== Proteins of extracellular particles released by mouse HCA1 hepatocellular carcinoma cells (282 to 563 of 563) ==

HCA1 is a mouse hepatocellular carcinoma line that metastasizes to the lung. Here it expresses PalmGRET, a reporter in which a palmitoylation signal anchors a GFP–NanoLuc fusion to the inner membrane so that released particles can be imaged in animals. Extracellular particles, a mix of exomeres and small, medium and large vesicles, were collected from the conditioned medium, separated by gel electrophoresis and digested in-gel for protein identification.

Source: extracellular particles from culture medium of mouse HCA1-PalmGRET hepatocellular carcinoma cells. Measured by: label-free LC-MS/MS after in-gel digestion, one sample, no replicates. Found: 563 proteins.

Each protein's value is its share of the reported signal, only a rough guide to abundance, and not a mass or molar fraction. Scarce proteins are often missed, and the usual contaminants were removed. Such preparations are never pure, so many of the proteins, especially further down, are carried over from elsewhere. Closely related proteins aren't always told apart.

Lamp1 (Lysosome-associated membrane glycoprotein 1): 93 ppm, usual location: lysosome and endosome membrane; Zdhhc5 (Palmitoyltransferase ZDHHC5): 93 ppm, usual location: cell membrane; Rab34 (Ras-related protein Rab-34): 92 ppm, usual location: cytoplasm and Golgi; Cpne8 (Copine-8): 91 ppm; Twf1 (Twinfilin-1): 90 ppm, usual location: cytoplasm and cytoskeleton; Lcp1 (Plastin-2): 90 ppm, usual location: cytoplasm and cytoskeleton; Tollip (Toll-interacting protein): 89 ppm, usual location: cytoplasm and endosome; Pcbp2 (Poly(rC)-binding protein 2): 89 ppm, usual location: nucleus and cytoplasm.
Nherf1 (Na(+)/H(+) exchange regulatory cofactor NHE-RF1): 88 ppm, usual location: cytoplasm and apical cell membrane; Nap1l1 (Nucleosome assembly protein 1-like 1): 87 ppm, usual location: nucleus and cytoplasm; Pdcd10 (Programmed cell death protein 10): 87 ppm, usual location: cytoplasm and Golgi; Got1 (Aspartate aminotransferase, cytoplasmic): 83 ppm, usual location: cytoplasm; Rab21 (Ras-related protein Rab-21): 83 ppm, usual location: endoplasmic reticulum and Golgi; Vamp3 (Vesicle-associated membrane protein 3): 82 ppm, usual location: early endosome membrane and recycling endosome membrane; Vps28 (Vacuolar protein sorting-associated protein 28 homolog): 81 ppm, usual location: cell membrane and late endosome membrane; Ak1 (Adenylate kinase isoenzyme 1): 81 ppm, usual location: cytoplasm.
Myo1e (Unconventional myosin-Ie): 81 ppm, usual location: cytoplasm and cell junction; Cadm1 (Cell adhesion molecule 1): 80 ppm, usual location: cell membrane and synaptic cell membrane; Map4k4 (Mitogen-activated protein kinase kinase kinase kinase 4): 80 ppm, usual location: cytoplasm; Abcb1b/Abcb1a (ATP-dependent translocase ABCB1): 79 ppm, usual location: cell membrane and apical cell membrane; Slc5a3 (Sodium/myo-inositol cotransporter): 79 ppm, usual location: apical cell membrane and basolateral cell membrane; Anpep (Aminopeptidase N): 78 ppm, usual location: cell membrane; Rab1b (Ras-related protein Rab-1B): 76 ppm, usual location: cytoplasm and membrane; Pgd (6-phosphogluconate dehydrogenase, decarboxylating): 75 ppm, usual location: cytoplasm.
Cct2 (T-complex protein 1 subunit beta): 75 ppm, usual location: cytoplasm; Pol (Retrovirus-related Pol polyprotein): 75 ppm; Gnaq (Guanine nucleotide-binding protein G(q) subunit alpha): 75 ppm, usual location: cell membrane and Golgi; Itm2b (Integral membrane protein 2B): 74 ppm, usual location: Golgi and cell membrane; Cct7 (T-complex protein 1 subunit eta): 73 ppm, usual location: cytoplasm; Cd36 (Platelet glycoprotein 4): 73 ppm, usual location: cell membrane and apical cell membrane; Slc12a7 (Solute carrier family 12 member 7): 72 ppm, usual location: cell membrane; Vps25 (Vacuolar protein-sorting-associated protein 25): 72 ppm, usual location: cytoplasm and endosome membrane.
Ostf1 (Osteoclast-stimulating factor 1): 72 ppm, usual location: cytoplasm; Coro1c (Coronin-1C): 72 ppm, usual location: cell membrane and cell projection; Pgm1 (Phosphoglucomutase-1): 72 ppm, usual location: cytoplasm; Cdh2 (Cadherin-2): 71 ppm, usual location: cell membrane and sarcolemma; Psma7/Psma8 (Proteasome subunit alpha type-7): 71 ppm, usual location: cytoplasm and nucleus; Cab39 (Calcium-binding protein 39): 71 ppm, usual location: cytoplasm; Rala (Ras-related protein Ral-A): 70 ppm, usual location: cell membrane and cleavage furrow; Ttyh2 (Protein tweety homolog 2): 70 ppm, usual location: cell membrane.
Tspan14 (Tetraspanin-14): 69 ppm, usual location: cell membrane; H2-D1 (H-2 class I histocompatibility antigen, D-K alpha chain): 69 ppm, usual location: membrane; Cd2ap (CD2-associated protein): 67 ppm, usual location: cytoplasm and cytoskeleton; Srgap2 (SLIT-ROBO Rho GTPase-activating protein 2): 67 ppm, usual location: cell membrane and cell projection; Cct8 (T-complex protein 1 subunit theta): 66 ppm, usual location: cytoplasm and cytoskeleton; Cpne3 (Copine-3): 66 ppm, usual location: nucleus and cytoplasm; Gstm1 (Glutathione S-transferase Mu 1): 66 ppm, usual location: cytoplasm; Mpp1 (55 kDa erythrocyte membrane protein): 66 ppm, usual location: cell membrane and cell projection.
Taok1 (Serine/threonine-protein kinase TAO1): 65 ppm, usual location: cytoplasm; Gsta4 (Glutathione S-transferase A4): 65 ppm, usual location: cytoplasm; Srp14 (Signal recognition particle 14 kDa protein): 64 ppm, usual location: cytoplasm; Rab8a (Ras-related protein Rab-8A): 63 ppm, usual location: cell membrane and Golgi; Plscr2 (Phospholipid scramblase 2): 63 ppm, usual location: membrane; Racgap1 (Rac GTPase-activating protein 1): 62 ppm, usual location: nucleus and cytoplasm; Gpc6 (Glypican-6): 61 ppm, usual location: cell membrane and secreted; Eef1g (Elongation factor 1-gamma): 61 ppm.
Col1a2 (Collagen alpha-2(I) chain): 61 ppm, usual location: secreted and extracellular space; Sqstm1 (Sequestosome-1): 61 ppm, usual location: cytoplasmic vesicle and autophagosome; Mdh1 (Malate dehydrogenase, cytoplasmic): 61 ppm, usual location: cytoplasm and cytosol; Stxbp3 (Syntaxin-binding protein 3): 60 ppm, usual location: cytoplasm and cytosol; St13 (Hsc70-interacting protein): 60 ppm, usual location: cytoplasm; Chmp6 (Charged multivesicular body protein 6): 59 ppm, usual location: endomembrane system and endosome membrane; Rab31 (Ras-related protein Rab-31): 58 ppm, usual location: early endosome and Golgi; Tnpo1 (Transportin-1): 58 ppm, usual location: cytoplasm and nucleus.
Ap2m1 (AP-2 complex subunit mu): 58 ppm, usual location: cell membrane and membrane; Hspa4 (Heat shock 70 kDa protein 4): 58 ppm, usual location: cytoplasm; Flnb (Filamin-B): 57 ppm, usual location: cytoplasm and cell cortex; Ldlr (Low-density lipoprotein receptor): 57 ppm, usual location: cell membrane and membrane; Gpr39 (G-protein coupled receptor 39): 57 ppm, usual location: cell membrane; Rab5a (Ras-related protein Rab-5A): 56 ppm, usual location: cell membrane and early endosome membrane; Ykt6 (Synaptobrevin homolog YKT6): 56 ppm, usual location: cytoplasm and cytosol; Vta1 (Vacuolar protein sorting-associated protein VTA1 homolog): 56 ppm, usual location: cytoplasm and endosome membrane.
P2rx7 (P2X purinoceptor 7): 55 ppm, usual location: cell membrane; Hgs (Hepatocyte growth factor-regulated tyrosine kinase substrate): 55 ppm, usual location: cytoplasm and early endosome membrane; Csnk1a1 (Casein kinase I isoform alpha): 55 ppm, usual location: cytoplasm and cytoskeleton; Slc12a4 (Solute carrier family 12 member 4): 54 ppm, usual location: cell membrane; Atic (Bifunctional purine biosynthesis protein ATIC): 54 ppm, usual location: cytoplasm and cytosol; Jup (Junction plakoglobin): 54 ppm, usual location: cell junction and adherens junction; Tmem176a (Transmembrane protein 176A): 53 ppm, usual location: membrane; Mob1a/Mob1b (MOB kinase activator 1A): 52 ppm.
Ugdh (UDP-glucose 6-dehydrogenase): 52 ppm; Niban1 (Protein Niban 1): 52 ppm, usual location: cytoplasm and membrane; Src/Yes1 (Proto-oncogene tyrosine-protein kinase Src): 52 ppm, usual location: cell membrane and mitochondrion; ENSEMBL:ENSBTAP00000024466 ((Bos taurus) 44 kDa protein): 52 ppm; Itch (E3 ubiquitin-protein ligase Itchy): 52 ppm, usual location: cell membrane and cytoplasm; Slc6a8 (Sodium- and chloride-dependent creatine transporter 1): 51 ppm, usual location: cell membrane and apical cell membrane; Igf1r (Insulin-like growth factor 1 receptor): 51 ppm, usual location: cell membrane; Epha4 (Ephrin type-A receptor 4): 51 ppm, usual location: cell membrane and cell projection.
Chmp3 (Charged multivesicular body protein 3): 50 ppm, usual location: cytoplasm and cytosol; Ybx1 (Y-box-binding protein 1): 50 ppm, usual location: cytoplasm and nucleus; Steap2 (Metalloreductase STEAP2): 50 ppm, usual location: cell membrane and endosome membrane; Napa (Alpha-soluble NSF attachment protein): 49 ppm, usual location: cell membrane; Lpar1 (Lysophosphatidic acid receptor 1): 49 ppm, usual location: cell surface and cell membrane; Prep (Prolyl endopeptidase): 48 ppm, usual location: cytoplasm; Fermt2 (Fermitin family homolog 2): 48 ppm, usual location: cytoplasm and cell cortex; Tg (Thyroglobulin): 48 ppm, usual location: secreted.
Uevld (Ubiquitin-conjugating enzyme E2 variant 3): 48 ppm; H1-3/H1-2/H1-4/… (Histone H1.3): 48 ppm, usual location: nucleus and chromosome; Kif23 (Kinesin-like protein KIF23): 47 ppm, usual location: nucleus and cytoplasm; Cavin1 (Caveolae-associated protein 1): 47 ppm, usual location: membrane and caveola; F11r (Junctional adhesion molecule A): 47 ppm, usual location: cell junction and tight junction; Notch2 (Neurogenic locus notch homolog protein 2): 46 ppm, usual location: cell membrane and nucleus; Sh3gl1 (Endophilin-A2): 46 ppm, usual location: cytoplasm and early endosome membrane; Gng12 (Guanine nucleotide-binding protein G(I)/G(S)/G(O) subunit gamma-12): 46 ppm, usual location: cell membrane.
Fdps (Farnesyl pyrophosphate synthase): 46 ppm, usual location: cytoplasm; Efr3a (Protein EFR3 homolog A): 45 ppm, usual location: cell membrane and cytoplasm; Rp2 (Protein XRP2): 43 ppm, usual location: cell membrane and cell projection; Gipc1 (PDZ domain-containing protein GIPC1): 43 ppm, usual location: cytoplasm and membrane; Pals2 (Protein PALS2): 43 ppm, usual location: membrane; Tkt (Transketolase): 43 ppm; Cd14 (Monocyte differentiation antigen CD14): 43 ppm, usual location: cell membrane and secreted; Igsf3 (Immunoglobulin superfamily member 3): 43 ppm, usual location: membrane.
Eif5a/Eif5a2 (Eukaryotic translation initiation factor 5A-1): 42 ppm, usual location: cytoplasm and nucleus; Lrp8 (Low-density lipoprotein receptor-related protein 8): 41 ppm, usual location: cell membrane and secreted; Fmnl2 (Formin-like protein 2): 41 ppm; Stip1 (Stress-induced-phosphoprotein 1): 40 ppm, usual location: cytoplasm and nucleus; Akr1b1 (Aldo-keto reductase family 1 member B1): 40 ppm, usual location: cytoplasm; Psma4 (Proteasome subunit alpha type-4): 40 ppm, usual location: cytoplasm and nucleus; Eva1b (Protein eva-1 homolog B): 40 ppm, usual location: membrane; Abcc3 (ATP-binding cassette sub-family C member 3): 39 ppm, usual location: basolateral cell membrane and basal cell membrane.
Afdn (Afadin): 39 ppm, usual location: cell junction and adherens junction; Vps37c (Vacuolar protein sorting-associated protein 37C): 39 ppm, usual location: late endosome membrane; Notch1 (Neurogenic locus notch homolog protein 1): 39 ppm, usual location: cell membrane and late endosome membrane; Dnajc5 (DnaJ homolog subfamily C member 5): 38 ppm, usual location: cytoplasm and cytosol; Ppa1 (Inorganic pyrophosphatase): 38 ppm, usual location: cytoplasm; Prdx6 (Peroxiredoxin-6): 38 ppm, usual location: cytoplasm and lysosome; Prdx2 (Peroxiredoxin-2): 38 ppm, usual location: cytoplasm; Atp7a (Copper-transporting ATPase 1): 38 ppm, usual location: Golgi and cell membrane.
Atp2b4 (Plasma membrane calcium-transporting ATPase 4): 38 ppm, usual location: membrane and cell projection; Steap3 (Metalloreductase STEAP3): 38 ppm, usual location: endosome membrane; Adgrf5 (Adhesion G protein-coupled receptor F5): 36 ppm, usual location: cell membrane; Ap2a2 (AP-2 complex subunit alpha-2): 36 ppm, usual location: cell membrane and membrane; Pdcd6 (Programmed cell death protein 6): 35 ppm, usual location: endoplasmic reticulum and cytoplasmic vesicle; Htra1 (Serine protease HTRA1): 35 ppm, usual location: cell membrane and secreted; Slc2a3 (Solute carrier family 2, facilitated glucose transporter member 3): 35 ppm, usual location: cell membrane and perikaryon; Tubb1 (Tubulin beta-1 chain): 34 ppm, usual location: cytoplasm and cytoskeleton.
Septin9 (Septin-9): 33 ppm, usual location: cytoplasm and cytoskeleton; Fkbp1a (Peptidyl-prolyl cis-trans isomerase FKBP1A): 33 ppm, usual location: cytoplasm and cytosol; Axl (Tyrosine-protein kinase receptor UFO): 33 ppm, usual location: cell membrane; Tubb4b/Tubb4a/Tubb6 (Tubulin beta-4B chain): 32 ppm, usual location: cytoplasm and cytoskeleton; Psma2 (Proteasome subunit alpha type-2): 32 ppm, usual location: cytoplasm and nucleus; Col12a1 (Collagen alpha-1(XII) chain): 32 ppm, usual location: secreted and extracellular space; Dag1 (Dystroglycan 1): 32 ppm, usual location: secreted and extracellular space; Psma1 (Proteasome subunit alpha type-1): 31 ppm, usual location: cytoplasm and nucleus.
Palm (Paralemmin-1): 31 ppm, usual location: cell membrane and cell projection; Mapk1 (Mitogen-activated protein kinase 1): 31 ppm, usual location: cytoplasm and cytoskeleton; Cobll1 (Cordon-bleu protein-like 1): 31 ppm; Steap1 (STEAP1 protein): 31 ppm, usual location: endosome membrane and cell membrane; Myo1d (Unconventional myosin-Id): 31 ppm, usual location: cytoplasm and perikaryon; Lasp1 (LIM and SH3 domain protein 1): 31 ppm, usual location: cytoplasm and cell cortex; Snf8 (Vacuolar-sorting protein SNF8): 30 ppm, usual location: cytoplasm and endosome membrane; Septin8 (Septin-8): 29 ppm, usual location: cytoplasm and cytoskeleton.
Antxr2 (Anthrax toxin receptor 2): 29 ppm, usual location: membrane; Myl12b/Myl9 (Myosin regulatory light chain 12B): 29 ppm; Psen1 (Presenilin-1): 28 ppm, usual location: endoplasmic reticulum and Golgi; Psmb2 (Proteasome subunit beta type-2): 28 ppm, usual location: cytoplasm and nucleus; Cc2d1b (Coiled-coil and C2 domain-containing protein 1B): 27 ppm, usual location: nucleus; Neo1 (Neogenin): 27 ppm, usual location: cell membrane; Rab5b (Ras-related protein Rab-5B): 26 ppm, usual location: cell membrane and early endosome membrane; Akr1a1 (Aldo-keto reductase family 1 member A1): 26 ppm, usual location: cytoplasm and cytosol.
Dpp3 (Dipeptidyl peptidase 3): 26 ppm, usual location: cytoplasm and cytosol; Tuba4a (Tubulin alpha-4A chain): 26 ppm, usual location: cytoplasm and cytoskeleton; Arf4 (ADP-ribosylation factor 4): 26 ppm, usual location: Golgi and membrane; Aebp1 (Adipocyte enhancer-binding protein 1): 26 ppm, usual location: secreted and cytoplasm; Prss23 (Serine protease 23): 25 ppm, usual location: secreted; Ephb4 (Ephrin type-B receptor 4): 25 ppm, usual location: cell membrane; Plpp2 (Phospholipid phosphatase 2): 25 ppm, usual location: membrane and cell membrane; Slc7a6 (Y+L amino acid transporter 2): 25 ppm, usual location: cell membrane.
Slit2 (Slit homolog 2 protein): 24 ppm, usual location: secreted; Otub1 (Ubiquitin thioesterase OTUB1): 24 ppm, usual location: cytoplasm; Hsp90b1 (Endoplasmin): 23 ppm, usual location: endoplasmic reticulum and sarcoplasmic reticulum lumen; Plec (Plectin): 23 ppm, usual location: cytoplasm and cytoskeleton; Alad (Delta-aminolevulinic acid dehydratase): 23 ppm, usual location: cytoplasm and cytosol; Mlf2 (Myeloid leukemia factor 2): 23 ppm, usual location: cytoplasm and nucleus; Cemip2 (Cell surface hyaluronidase): 23 ppm, usual location: cell membrane; Ptprf (Receptor-type tyrosine-protein phosphatase F): 23 ppm, usual location: membrane.
Pcbp1 (Poly(rC)-binding protein 1): 23 ppm, usual location: nucleus and cytoplasm; Gna11 (Guanine nucleotide-binding protein subunit alpha-11): 23 ppm, usual location: cell membrane and cytoplasm; Rps3 (Small ribosomal subunit protein uS3): 23 ppm, usual location: cytoplasm and nucleus; Anxa8 (Annexin A8): 23 ppm; Prkacb/Prkaca (cAMP-dependent protein kinase catalytic subunit beta): 23 ppm, usual location: cytoplasm and cell membrane; Chmp1a (Charged multivesicular body protein 1a): 22 ppm, usual location: cytoplasm and endosome membrane; Lyn (Tyrosine-protein kinase Lyn): 22 ppm, usual location: cell membrane and nucleus; Rpsa (Small ribosomal subunit protein uS2): 22 ppm, usual location: cell membrane and cytoplasm.
Cpne1 (Copine-1): 22 ppm, usual location: nucleus and cytoplasm; Stx2 (Syntaxin-2): 22 ppm, usual location: membrane; FRRS1 (Ferric-chelate reductase 1): 22 ppm, usual location: membrane; Rbm3 (RNA-binding protein 3): 22 ppm, usual location: nucleus and cytoplasm; Rpl7a (Large ribosomal subunit protein eL8): 21 ppm, usual location: cytoplasm; Rap2a (Ras-related protein Rap-2a): 21 ppm, usual location: midbody and cell projection; Ece1 (Endothelin-converting enzyme 1): 21 ppm, usual location: cell membrane; Rab18 (Ras-related protein Rab-18): 20 ppm, usual location: endoplasmic reticulum and Golgi.
Sptan1 (Spectrin alpha chain, non-erythrocytic 1): 20 ppm, usual location: cytoplasm and cytoskeleton; Cat (Catalase): 20 ppm, usual location: peroxisome; Cct4 (T-complex protein 1 subunit delta): 20 ppm, usual location: cytoplasm and melanosome; Slc23a2 (Solute carrier family 23 member 2): 20 ppm, usual location: cell membrane; Atp6v0a1 (V-type proton ATPase 116 kDa subunit a 1): 19 ppm, usual location: cytoplasmic vesicle and clathrin-coated vesicle membrane; Tmem30a (Cell cycle control protein 50A): 19 ppm, usual location: membrane and cell membrane; Eps8 (Epidermal growth factor receptor kinase substrate 8): 19 ppm, usual location: cytoplasm and cell cortex; Cct6a (T-complex protein 1 subunit zeta): 19 ppm, usual location: cytoplasm.
Trip10 (Cdc42-interacting protein 4): 19 ppm, usual location: cytoplasm and cytoskeleton; Raet1e/Raet1d/Raet1c/… (Retinoic acid early-inducible protein 1-epsilon): 19 ppm, usual location: cell membrane; Tcp1 (T-complex protein 1 subunit alpha): 19 ppm, usual location: cytoplasm and cytosol; Fscn1 (Fascin): 18 ppm, usual location: cytoplasm and cytosol; Csnk1g1 (Casein kinase I isoform gamma-1): 18 ppm, usual location: cytoplasm; Dab2 (Disabled homolog 2): 18 ppm, usual location: cytoplasmic vesicle and clathrin-coated vesicle membrane; Aida (Axin interactor, dorsalization-associated protein): 18 ppm; Rpn1 (Dolichyl-diphosphooligosaccharide--protein glycosyltransferase subunit 1): 17 ppm, usual location: endoplasmic reticulum.
Pdia3 (Protein disulfide-isomerase A3): 17 ppm, usual location: endoplasmic reticulum and melanosome; G6pdx (Glucose-6-phosphate 1-dehydrogenase X): 17 ppm, usual location: cytoplasm and cytosol; Npepps (Puromycin-sensitive aminopeptidase): 17 ppm, usual location: cytoplasm and cytosol; Stxbp1 (Syntaxin-binding protein 1): 17 ppm, usual location: cytoplasm and cytosol; Mgrn1 (E3 ubiquitin-protein ligase MGRN1): 17 ppm, usual location: early endosome and cytoplasm; Psmb5 (Proteasome subunit beta type-5): 16 ppm, usual location: cytoplasm and nucleus; Tmem237 (Transmembrane protein 237): 16 ppm, usual location: membrane and cell projection; Cand1 (Cullin-associated NEDD8-dissociated protein 1): 15 ppm, usual location: cytoplasm and nucleus.
Slc38a5 (Sodium-coupled neutral amino acid transporter 5): 15 ppm, usual location: cell membrane; Aldh9a1 (4-trimethylaminobutyraldehyde dehydrogenase): 15 ppm, usual location: cytoplasm and cytosol; Ptprk (Receptor-type tyrosine-protein phosphatase kappa): 15 ppm, usual location: membrane; Hpcal1/Ncald/Hpca (Hippocalcin-like protein 1): 15 ppm, usual location: membrane; Kcnn4 (Intermediate conductance calcium-activated potassium channel protein 4): 15 ppm, usual location: cell membrane and cell projection; Cct5 (T-complex protein 1 subunit epsilon): 15 ppm, usual location: cytoplasm and cytoskeleton; Dtx2 (Probable E3 ubiquitin-protein ligase DTX2): 15 ppm, usual location: cytoplasm and nucleus; Cc2d1a (Coiled-coil and C2 domain-containing protein 1A): 14 ppm, usual location: cytoplasm and nucleus.
Glo1 (Lactoylglutathione lyase): 14 ppm; Kif1b/Kif1c/Kif1a (Kinesin-like protein KIF1B): 14 ppm, usual location: cytoplasm and cytoskeleton; Tmem119 (Transmembrane protein 119): 14 ppm, usual location: cell membrane and cytoplasm; Psmd7 (26S proteasome non-ATPase regulatory subunit 7): 14 ppm; Wbp2 (WW domain-binding protein 2): 14 ppm, usual location: cytoplasm and nucleus; Phactr4 (Phosphatase and actin regulator 4): 14 ppm, usual location: cytoplasm and cell projection; Nhsl3 (NHS-like protein 3): 14 ppm; Slk (STE20-like serine/threonine-protein kinase): 14 ppm, usual location: cytoplasm.
Rspry1 (RING finger and SPRY domain-containing protein 1): 13 ppm, usual location: secreted; Mtap (S-methyl-5'-thioadenosine phosphorylase): 13 ppm, usual location: cytoplasm and nucleus; Erbin (Erbin): 13 ppm, usual location: cell junction and hemidesmosome; Grb2 (Growth factor receptor-bound protein 2): 13 ppm, usual location: nucleus and cytoplasm; Mitd1 (MIT domain-containing protein 1): 13 ppm, usual location: late endosome membrane and midbody; Ap2b1/Ap1b1 (AP-2 complex subunit beta): 13 ppm, usual location: cell membrane and membrane; Mapk14 (Mitogen-activated protein kinase 14): 12 ppm, usual location: cytoplasm and nucleus; Tmem106b (Transmembrane protein 106B): 12 ppm, usual location: late endosome membrane and lysosome.
Slc22a4 (Solute carrier family 22 member 4): 12 ppm, usual location: apical cell membrane and mitochondrion; Basp1 (Brain acid soluble protein 1): 12 ppm, usual location: cell membrane and cell projection; Myo1b (Unconventional myosin-Ib): 12 ppm; Angptl2 (Angiopoietin-related protein 2): 12 ppm, usual location: secreted; Plxna2 (Plexin-A2): 12 ppm, usual location: cell membrane; Tjp1 (Tight junction protein 1): 11 ppm, usual location: cell membrane and cell junction; Rps8 (Small ribosomal subunit protein eS8): 11 ppm, usual location: cytoplasm and membrane; Arhgap18 (Rho GTPase-activating protein 18): 10 ppm, usual location: cytoplasm.
Ube2v2/Ube2v1 (Ubiquitin-conjugating enzyme E2 variant 2): 10 ppm; Paics (Bifunctional phosphoribosylaminoimidazole carboxylase/phosphoribosylaminoimidazole succinocarboxamide synthetase): 10 ppm; Plcb3 (1-phosphatidylinositol 4,5-bisphosphate phosphodiesterase beta-3): 9.8 ppm, usual location: cytoplasm and membrane; Dnm2 (Dynamin-2): 9.7 ppm, usual location: cytoplasm and cytoskeleton; Snx33 (Sorting nexin-33): 9.6 ppm, usual location: cytoplasm and cytosol; Pi4ka (Phosphatidylinositol 4-kinase alpha): 9.5 ppm, usual location: cytoplasm and cell membrane; Plpbp (Pyridoxal phosphate homeostasis protein): 9.5 ppm; Cops3 (COP9 signalosome complex subunit 3): 9.4 ppm, usual location: cytoplasm and nucleus.
Ppp1r7 (Protein phosphatase 1 regulatory subunit 7): 9.3 ppm, usual location: nucleus; Slc4a7 (Sodium bicarbonate cotransporter 3): 9.2 ppm, usual location: basolateral cell membrane and apical cell membrane; Stxbp2 (Syntaxin-binding protein 2): 9.1 ppm; Tom1 (Target of Myb1 membrane trafficking protein): 8.8 ppm, usual location: cytoplasm and endosome membrane; Rasa3 (Ras GTPase-activating protein 3): 8.2 ppm; Cdh1 (Cadherin-1): 8.2 ppm, usual location: cell junction and adherens junction; Nid1 (Nidogen-1): 8.1 ppm, usual location: secreted and extracellular space; Lrp6 (Low-density lipoprotein receptor-related protein 6): 7.6 ppm, usual location: cell membrane and endoplasmic reticulum.
Impa1 (Inositol monophosphatase 1): 7.5 ppm, usual location: cytoplasm; Ddx3y/D1Pas1/Ddx3x (ATP-dependent RNA helicase DDX3Y): 7.5 ppm, usual location: cytoplasm and nucleus; Sptbn1 (Spectrin beta chain, non-erythrocytic 1): 7.4 ppm, usual location: cytoplasm and cytoskeleton; Lgr6 (Leucine-rich repeat-containing G-protein coupled receptor 6): 7 ppm, usual location: cell membrane; Rrm2/Rrm2b (Ribonucleoside-diphosphate reductase subunit M2): 6.9 ppm, usual location: cytoplasm and nucleus; Kct2 (Keratinocyte-associated transmembrane protein 2): 6.6 ppm, usual location: membrane; Txnrd1 (Thioredoxin reductase 1, cytoplasmic): 6.2 ppm, usual location: cytoplasm; Plekho2 (Pleckstrin homology domain-containing family O member 2): 5.5 ppm.
Eps8l2 (Epidermal growth factor receptor kinase substrate 8-like protein 2): 5 ppm, usual location: cytoplasm and cell projection; Met (Hepatocyte growth factor receptor): 4.3 ppm, usual location: membrane; Pak2 (Serine/threonine-protein kinase PAK 2): 4.1 ppm, usual location: cytoplasm and nucleus; Prdx5 (Peroxiredoxin-5, mitochondrial): 4 ppm, usual location: mitochondrion and cytoplasm; Wwp2 (NEDD4-like E3 ubiquitin-protein ligase WWP2): 3.9 ppm, usual location: nucleus; Rpl13 (Large ribosomal subunit protein eL13): 3.8 ppm, usual location: cytoplasm; Uap1l1 (UDP-N-acetylhexosamine pyrophosphorylase-like protein 1): 3.5 ppm; Cars1 (Cysteine--tRNA ligase, cytoplasmic): 3 ppm, usual location: cytoplasm.
Hspd1 (60 kDa heat shock protein, mitochondrial): 3 ppm, usual location: mitochondrion; Psmd2 (26S proteasome non-ATPase regulatory subunit 2): 2.9 ppm.